**TARS2, Threonyl-tRNA synthetase in Gallus gallus**

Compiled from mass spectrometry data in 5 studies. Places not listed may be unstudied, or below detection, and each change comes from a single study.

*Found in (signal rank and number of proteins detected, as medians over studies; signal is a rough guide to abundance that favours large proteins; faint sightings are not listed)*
chondrogenic micromass culture | no. 1700 of 5900 (1 study)
liver | no. 1900 of 5300 (1 study)
brain | no. 2800 of 6300 (1 study)
midbrain | no. 3600 of 5800 (1 study)

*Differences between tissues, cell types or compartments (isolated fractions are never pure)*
migrasomes (trypsin) vs cell body — Gallus gallus embryo cells — 1.8-fold higher (n=2)